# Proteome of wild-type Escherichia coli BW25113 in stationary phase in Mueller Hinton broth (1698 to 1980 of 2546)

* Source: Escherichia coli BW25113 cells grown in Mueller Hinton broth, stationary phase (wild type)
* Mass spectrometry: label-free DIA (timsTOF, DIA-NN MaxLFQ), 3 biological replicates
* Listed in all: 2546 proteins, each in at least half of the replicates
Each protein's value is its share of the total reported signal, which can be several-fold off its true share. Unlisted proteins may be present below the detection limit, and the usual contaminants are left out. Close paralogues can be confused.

narX: 35 ppm; fadJ: 35 ppm; cecR: 35 ppm; rimI: 35 ppm; argB: 35 ppm; ybjI: 35 ppm; yciA: 35 ppm; lpxM: 35 ppm; ung: 35 ppm; dnaC: 35 ppm; comR: 35 ppm; dsbG: 34 ppm; yaiI: 34 ppm; yjjX: 34 ppm; ykgE: 34 ppm; tsaB: 34 ppm; lolC: 34 ppm; yehS: 34 ppm; yhcO: 34 ppm.
hsdS: 34 ppm; tcdA: 34 ppm; lasT: 34 ppm; clpS: 34 ppm; xylB: 34 ppm; diaA: 34 ppm; csdE: 34 ppm; ybdK: 33 ppm; thiB: 33 ppm; xdhC: 33 ppm; nanQ: 33 ppm; nudC: 33 ppm; ubiH: 33 ppm; glpD: 33 ppm; waaG: 33 ppm; tolA: 33 ppm; sufE: 33 ppm; srlE: 33 ppm; ydjF: 33 ppm.
uacR: 33 ppm; ybaA: 33 ppm; greB: 32 ppm; dusA: 32 ppm; efeO: 32 ppm; fadI: 32 ppm; dnaT: 32 ppm; hcr: 32 ppm; gudX: 32 ppm; tus: 32 ppm; artQ: 32 ppm; rstB: 32 ppm; mreC: 32 ppm; envC: 32 ppm; fumB: 32 ppm; yddH: 31 ppm; serB: 31 ppm; xdhA: 31 ppm; appB: 31 ppm.
ynaI: 31 ppm; sbcD: 31 ppm; gppA: 31 ppm; queA: 31 ppm; ycgN: 31 ppm; wecG: 31 ppm; ilvA: 31 ppm; menC: 31 ppm; uidR: 31 ppm; ggaR: 31 ppm; gph: 31 ppm; ispU: 31 ppm; yiaG: 31 ppm; djlA: 31 ppm; yecM: 31 ppm; frlR: 31 ppm; yrdD: 31 ppm; yfbR: 31 ppm; yaeQ: 31 ppm.
queD: 31 ppm; pdxA: 30 ppm; flgG: 30 ppm; yjjU: 30 ppm; yjjV: 30 ppm; betB: 30 ppm; lsrG: 30 ppm; ycaP: 30 ppm; holD: 30 ppm; ybjL: 30 ppm; mdtA: 30 ppm; malT: 30 ppm; hisA: 30 ppm; ygaP: 29 ppm; yedI: 29 ppm; radA: 29 ppm; rffH: 29 ppm; mnmG: 29 ppm; uvrC: 29 ppm.
yjjJ: 29 ppm; higA: 29 ppm; ybiI: 29 ppm; astD: 29 ppm; msrP: 29 ppm; ybbJ: 29 ppm; exbB: 29 ppm; ssnA: 29 ppm; tusB: 29 ppm; xdhD: 29 ppm; aas: 29 ppm; yagH: 29 ppm; treR: 29 ppm; yigA: 28 ppm; yjhH: 28 ppm; rhmD: 28 ppm; relE: 28 ppm; dxr: 28 ppm; cvrA: 28 ppm.
fsaA: 28 ppm; recC: 28 ppm; allE: 28 ppm; pqiC: 28 ppm; bssR: 28 ppm; cysC: 28 ppm; clcA: 28 ppm; yjiN: 28 ppm; opgE: 28 ppm; yedF: 28 ppm; asnC: 28 ppm; smrA: 28 ppm; yegH: 28 ppm; metE: 28 ppm; yejM: 28 ppm; glpF: 28 ppm; holC: 28 ppm; dnaG: 28 ppm; yhhM: 27 ppm.
alr: 27 ppm; ybgC: 27 ppm; hipA: 27 ppm; hslJ: 27 ppm; ybbA: 27 ppm; chbB: 27 ppm; ebgR: 27 ppm; frdC: 27 ppm; tilS: 27 ppm; queG: 27 ppm; pspF: 27 ppm; rep: 27 ppm; menD: 27 ppm; yafD: 27 ppm; yoaE: 27 ppm; rlmD: 27 ppm; yeiE: 27 ppm; yjbQ: 27 ppm; nfo: 27 ppm.
cadA: 27 ppm; melA: 27 ppm; mutM: 26 ppm; ybjX: 26 ppm; mnmC: 26 ppm; ftsK: 26 ppm; yjiE: 26 ppm; ddpA: 26 ppm; cpxP: 26 ppm; gsk: 26 ppm; pldB: 26 ppm; moeB: 26 ppm; nadA: 26 ppm; dgcQ: 26 ppm; cutC: 26 ppm; deoR: 26 ppm; yfdQ: 26 ppm; flgD: 26 ppm, detected in 2 of 3; rnd: 26 ppm.
pldA: 26 ppm; lysA: 26 ppm; ytfE: 26 ppm; ampH: 26 ppm; ybdF: 26 ppm; waaU: 26 ppm; birA: 26 ppm; sixA: 25 ppm; yiiQ: 25 ppm; cspD: 25 ppm; dnaE: 25 ppm; yeiR: 25 ppm; sseB: 25 ppm; glcC: 25 ppm; fliO: 25 ppm; lpxB: 25 ppm; uhpA: 25 ppm; aat: 25 ppm; gcl: 25 ppm.
uxuR: 25 ppm; flgC: 25 ppm; malG: 25 ppm; yodC: 25 ppm; gsiA: 25 ppm; mrdB: 25 ppm; mhpR: 25 ppm; dppD: 25 ppm; trmH: 25 ppm; cobT: 25 ppm; basR: 25 ppm; yphC: 25 ppm; menF: 25 ppm; cmoB: 24 ppm; ruvA: 24 ppm; zapE: 24 ppm; ftsN: 24 ppm; rlhA: 24 ppm; cytR: 24 ppm.
appC: 24 ppm; xynR: 24 ppm; wecB: 24 ppm; bsmA: 24 ppm; deaD: 24 ppm; yedE: 24 ppm; pspC: 24 ppm; mltG: 24 ppm; letB: 24 ppm; plsX: 24 ppm; rfbX: 24 ppm; yiaO: 24 ppm; ydiY: 24 ppm; waaB: 24 ppm; cmoM: 24 ppm; ttdT: 24 ppm; yigB: 23 ppm; yqaB: 23 ppm; fdhF: 23 ppm.
nudE: 23 ppm; recB: 23 ppm; fruK: 23 ppm; rlmG: 23 ppm; rnt: 23 ppm; rppH: 23 ppm; yjiL: 23 ppm; yggU: 23 ppm; ybjT: 23 ppm; ygeR: 23 ppm; ydiH: 23 ppm; yciZ: 23 ppm; nadK: 23 ppm; yieE: 23 ppm; fumD: 22 ppm; gadX: 22 ppm; tusC: 22 ppm; sapF: 22 ppm; ulaB: 22 ppm.
clpA: 22 ppm; fetB: 22 ppm; smrB: 22 ppm; ydeJ: 22 ppm; sbcC: 22 ppm; cueR: 22 ppm; lsrA: 22 ppm; glxR: 22 ppm; ydhJ: 22 ppm; yajI: 22 ppm; mliC: 22 ppm; ubiB: 22 ppm; dauA: 21 ppm; sad: 21 ppm; rdsA: 21 ppm; kup: 21 ppm; pdeN: 21 ppm; cyaA: 21 ppm; lpxL: 21 ppm.
nemA: 21 ppm; kdpE: 21 ppm; yqeB: 21 ppm; trmL: 21 ppm; entF: 21 ppm; rssA: 21 ppm; rsxG: 21 ppm; yadI: 21 ppm; torA: 21 ppm; rhlE: 21 ppm; ygeA: 21 ppm; sdiA: 21 ppm; recG: 21 ppm; ybjN: 21 ppm; yacG: 21 ppm; dam: 21 ppm; nrfB: 21 ppm.